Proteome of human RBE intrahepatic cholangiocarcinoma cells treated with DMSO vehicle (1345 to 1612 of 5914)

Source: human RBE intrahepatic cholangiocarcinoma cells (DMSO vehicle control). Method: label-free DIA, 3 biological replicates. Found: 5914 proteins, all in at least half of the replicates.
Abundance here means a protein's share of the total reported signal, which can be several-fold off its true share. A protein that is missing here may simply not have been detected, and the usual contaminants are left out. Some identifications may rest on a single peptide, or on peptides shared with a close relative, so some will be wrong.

SMC1A [Q14683]: 130 ppm; MAP4K4 [O95819]: 130 ppm; TSTD1 [Q8NFU3]: 130 ppm; WNK1 [Q9H4A3]: 130 ppm; ASPH [Q12797]: 130 ppm; PPP1R14B [Q96C90]: 130 ppm; PDAP1 [Q13442]: 130 ppm; PLS1 [Q14651]: 130 ppm; MBNL2 [Q5VZF2]: 130 ppm; STK24 [B4DR80]: 130 ppm; NDRG3 [Q9UGV2]: 130 ppm; TRMT11 [Q7Z4G4]: 130 ppm; PSMC3 [P17980]: 130 ppm; DCTN5 [Q9BTE1]: 130 ppm; CDC45 [O75419]: 130 ppm; HLA-G [P17693]: 130 ppm, seen in 2 of 3; PSMB1 [P20618]: 130 ppm; NAA50 [Q9GZZ1]: 130 ppm; PTDSS1 [P48651]: 130 ppm; UFL1 [O94874]: 130 ppm; POP1 [Q99575]: 130 ppm; CCDC22 [O60826]: 130 ppm; SNRPB [P14678]: 130 ppm; FEN1 [P39748]: 130 ppm; VKORC1L1 [Q8N0U8]: 130 ppm; HS1BP3 [Q53T59]: 130 ppm; UHRF1 [Q96T88]: 130 ppm; SEC22B [O75396]: 130 ppm; PTPN14 [Q15678]: 130 ppm.
ADAM10 [O14672]: 130 ppm; LPGAT1 [Q92604]: 130 ppm; MRPL23 [Q16540]: 130 ppm; STT3B [Q8TCJ2]: 130 ppm; OGDH [Q02218]: 130 ppm; TOMM5 [Q8N4H5]: 130 ppm; SDHAF2 [Q9NX18]: 130 ppm; EIF2S2 [P20042]: 130 ppm; SCARB1 [Q8WTV0]: 130 ppm; TIMM8A [O60220]: 130 ppm; RTN3 [O95197]: 130 ppm; UBE2N [P61088]: 130 ppm; SLC44A1 [Q8WWI5]: 130 ppm; SEPTIN7 [Q16181]: 130 ppm; SNRPC [P09234]: 130 ppm; TOMM22 [Q9NS69]: 130 ppm; EIF3E [P60228]: 130 ppm; DNAJA2 [O60884]: 130 ppm; NDUFA2 [O43678]: 130 ppm; ECPAS [Q5VYK3]: 130 ppm; PAFAH1B1 [P43034]: 130 ppm; AACS [Q86V21]: 130 ppm; TPP2 [P29144]: 130 ppm; RFT1 [Q96AA3]: 130 ppm; TBRG4 [Q969Z0]: 130 ppm; GTF3C1 [Q12789]: 130 ppm; MISP [Q8IVT2]: 130 ppm; EPHX1 [P07099]: 130 ppm; RPAP3 [Q9H6T3]: 130 ppm.
WASH3P/WASH2P [C4AMC7]: 130 ppm; FDXR [P22570]: 130 ppm; TNS3 [Q68CZ2]: 130 ppm; NDUFA9 [Q16795]: 130 ppm; ARAP1 [Q96P48]: 130 ppm; CACNA1A [A0A1B0GVX1]: 130 ppm; PPP1R7 [Q15435]: 130 ppm; RAB5A [P20339]: 130 ppm; PDXK [O00764]: 130 ppm; ARL3 [P36405]: 130 ppm; NOP16 [Q9Y3C1]: 130 ppm; LMAN1 [P49257]: 130 ppm; CTNNA1 [P35221]: 130 ppm; DNPEP [Q9ULA0]: 130 ppm; DNM1L [O00429]: 130 ppm; DNAAF5 [Q86Y56]: 130 ppm; CNN2 [Q99439]: 130 ppm; ZNF638 [Q14966]: 130 ppm; FEZF1 [A0PJY2]: 130 ppm; USP15 [Q9Y4E8]: 130 ppm; R3HCC1 [Q9Y3T6]: 130 ppm; SLX9 [Q9NSI2]: 130 ppm; ACSL4 [O60488]: 130 ppm; PWP1 [Q13610]: 130 ppm; DUSP12 [Q9UNI6]: 130 ppm; MRPL17 [Q9NRX2]: 130 ppm; POLDIP3 [Q9BY77]: 120 ppm; GTF3C4 [Q9UKN8]: 120 ppm; DNAJC9 [Q8WXX5]: 120 ppm.
ABI1 [Q8IZP0]: 120 ppm; CHCHD2 [Q9Y6H1]: 120 ppm; SURF6 [O75683]: 120 ppm; WDR36 [Q8NI36]: 120 ppm; RBFOX2 [O43251]: 120 ppm; ATP6V0A1 [Q93050]: 120 ppm; PNPO [Q9NVS9]: 120 ppm; PAXX [Q9BUH6]: 120 ppm; IKBIP [Q70UQ0]: 120 ppm; SNRPF [P62306]: 120 ppm; GTF2E1 [P29083]: 120 ppm; PPID [Q08752]: 120 ppm; MACROD1 [Q9BQ69]: 120 ppm; NHP2 [Q9NX24]: 120 ppm; EIF4B [P23588]: 120 ppm; EHD2 [Q9NZN4]: 120 ppm; NASP [P49321]: 120 ppm; NUP93 [Q8N1F7]: 120 ppm; HSPA14 [Q0VDF9]: 120 ppm; AP2A2 [O94973]: 120 ppm; SPC24 [K7ESQ2]: 120 ppm; EVPL [Q92817]: 120 ppm; PSMA7 [O14818]: 120 ppm; DNM2 [P50570]: 120 ppm; UTP20 [O75691]: 120 ppm; RFC2 [P35250]: 120 ppm; GLIPR2 [Q9H4G4]: 120 ppm; DLD [P09622]: 120 ppm; NDUFB6 [O95139]: 120 ppm.
PI4K2A [Q9BTU6]: 120 ppm; ADD1 [P35611]: 120 ppm; PBK [Q96KB5]: 120 ppm; HEXA [P06865]: 120 ppm; METTL1 [Q9UBP6]: 120 ppm; MBNL1 [Q9NR56]: 120 ppm; SSNA1 [O43805]: 120 ppm; ENO2 [P09104]: 120 ppm; SPCS2 [Q15005]: 120 ppm; ZC3H11A [O75152]: 120 ppm; GCDH [Q92947]: 120 ppm; NUP43 [Q8NFH3]: 120 ppm; ANP32A [P39687]: 120 ppm; TMED4 [Q7Z7H5]: 120 ppm; PRKAR2A [P13861]: 120 ppm; GSN [P06396]: 120 ppm; NUP35 [Q8NFH5]: 120 ppm; RBMS2 [Q15434]: 120 ppm; DDA1 [Q9BW61]: 120 ppm; ELAVL1 [Q15717]: 120 ppm; NGDN [Q8NEJ9]: 120 ppm; P4HA2 [O15460]: 120 ppm; RPL17 [P18621]: 120 ppm; NELFA [Q9H3P2]: 120 ppm; OCIAD1 [Q9NX40]: 120 ppm; DTYMK [P23919]: 120 ppm; NAE1 [Q13564]: 120 ppm; PIN1 [Q13526]: 120 ppm; PCCB [P05166]: 120 ppm.
MFGE8 [Q08431]: 120 ppm; PTGES2 [Q9H7Z7]: 120 ppm; ZC3H15 [Q8WU90]: 120 ppm; NUFIP2 [Q7Z417]: 120 ppm; DEPTOR [Q8TB45]: 120 ppm; PRPF38A [Q8NAV1]: 120 ppm; RMDN1 [Q96DB5]: 120 ppm; ADRM1 [Q16186]: 120 ppm; UAP1L1 [Q3KQV9]: 120 ppm; ERLIN1 [O75477]: 120 ppm; PAFAH1B3 [Q15102]: 120 ppm; CPOX [P36551]: 120 ppm; GON7 [Q9BXV9]: 120 ppm; GATD1 [Q8NB37]: 120 ppm; SMU1 [Q2TAY7]: 120 ppm; USP8 [P40818]: 120 ppm; TIAL1 [Q01085]: 120 ppm; RPS6KA4 [O75676]: 120 ppm; MRPS28 [Q9Y2Q9]: 120 ppm; SNW1 [Q13573]: 120 ppm; MELTF [P08582]: 120 ppm; SULT1A1 [P50225]: 120 ppm; PYCR3 [Q53H96]: 120 ppm; GNB1 [P62873]: 120 ppm; TRAPPC3 [O43617]: 120 ppm; PPIG [Q13427]: 120 ppm; FAR1 [Q8WVX9]: 120 ppm; COPS8 [Q99627]: 120 ppm; ABHD11 [Q8NFV4]: 120 ppm.
FTL [P02792]: 120 ppm; FMNL2 [Q96PY5]: 120 ppm; VPS13C [Q709C8]: 120 ppm; PSMG2 [Q969U7]: 120 ppm; PSMA4 [P25789]: 120 ppm; TSEN34 [Q9BSV6]: 120 ppm; DNAJC13 [O75165]: 120 ppm; RELA [Q04206]: 120 ppm; POLE3 [Q9NRF9]: 120 ppm; NEK9 [Q8TD19]: 120 ppm; CLTB [P09497]: 120 ppm; DNM1 [Q05193]: 120 ppm; UBASH3B [Q8TF42]: 120 ppm; SMARCA4 [P51532]: 120 ppm; ATOX1 [O00244]: 120 ppm; ANXA9 [O76027]: 120 ppm; DSG2 [Q14126]: 120 ppm; LNPK [Q9C0E8]: 120 ppm; CTBP1 [Q13363]: 120 ppm; TWF1 [Q12792]: 120 ppm; RCC1 [P18754]: 120 ppm; EBNA1BP2 [Q99848]: 120 ppm; MRPL40 [Q9NQ50]: 120 ppm; PICALM [Q13492]: 120 ppm; NAA15 [Q9BXJ9]: 120 ppm; MALSU1 [Q96EH3]: 120 ppm; RAB8B [Q92930]: 120 ppm; MRPL45 [Q9BRJ2]: 120 ppm; EIF2S1 [P05198]: 120 ppm.
CHMP1B [Q7LBR1]: 120 ppm; PTEN [P60484]: 120 ppm; COPG2 [Q9UBF2]: 120 ppm; EIF4G2 [P78344]: 120 ppm; UTP18 [Q9Y5J1]: 120 ppm; LSR [Q86X29]: 120 ppm; BLOC1S2 [Q6QNY1]: 120 ppm; CNBP [P62633]: 120 ppm; RBM17 [Q96I25]: 120 ppm; ACAD9 [Q9H845]: 120 ppm; DHX37 [Q8IY37]: 120 ppm; TMEM129 [A0AVI4]: 120 ppm; NDUFS7 [O75251]: 120 ppm; GLOD4 [Q9HC38]: 120 ppm; RBM28 [Q9NW13]: 120 ppm; NCLN [Q969V3]: 120 ppm; TPD52 [P55327]: 120 ppm; MTFR2 [Q6P444]: 120 ppm; KIAA1143 [Q96AT1]: 120 ppm; GALNT2 [Q10471]: 120 ppm; OPA1 [O60313]: 120 ppm; KHDRBS1 [Q07666]: 110 ppm; CAST [A0A0C4DGB5]: 110 ppm; ARRDC1 [Q8N5I2]: 110 ppm; NDUFB11 [Q9NX14]: 110 ppm; ATP5PB [P24539]: 110 ppm; SEC11A [P67812]: 110 ppm; RABIF [P47224]: 110 ppm; ADISSP [Q9GZN8]: 110 ppm.
ATP6V1E1 [P36543]: 110 ppm; FAHD2A [Q96GK7]: 110 ppm; NAA25 [Q14CX7]: 110 ppm; SLC25A22 [Q9H936]: 110 ppm; TJP2 [Q9UDY2]: 110 ppm; CDH6 [P55285]: 110 ppm; EXOSC4 [Q9NPD3]: 110 ppm; HIBADH [P31937]: 110 ppm; PWP2 [Q15269]: 110 ppm; DERA [Q9Y315]: 110 ppm; ANAPC7 [Q9UJX3]: 110 ppm; SART3 [Q15020]: 110 ppm; COX6C [P09669]: 110 ppm; FAHD1 [Q6P587]: 110 ppm; RABGGTA [Q92696]: 110 ppm; AK6 [Q9Y3D8]: 110 ppm; TMCO1 [Q9UM00]: 110 ppm; COMT [P21964]: 110 ppm; THBS1 [P07996]: 110 ppm; LEMD2 [Q8NC56]: 110 ppm; PREP [P48147]: 110 ppm; LRRC20 [Q8TCA0]: 110 ppm; GPT2 [Q8TD30]: 110 ppm; NCBP1 [Q09161]: 110 ppm; LIG3 [P49916]: 110 ppm; MEA1 [Q16626]: 110 ppm; LSG1 [Q9H089]: 110 ppm; PKN2 [Q16513]: 110 ppm; IFRD2 [Q12894]: 110 ppm.
NCAPH [Q15003]: 110 ppm; TMSB15A/TMSB15B [P0CG34]: 110 ppm; PSME1 [Q06323]: 110 ppm; G3BP2 [Q9UN86]: 110 ppm; EFHD2 [Q96C19]: 110 ppm; COX4I1 [P13073]: 110 ppm; TOMM70 [O94826]: 110 ppm.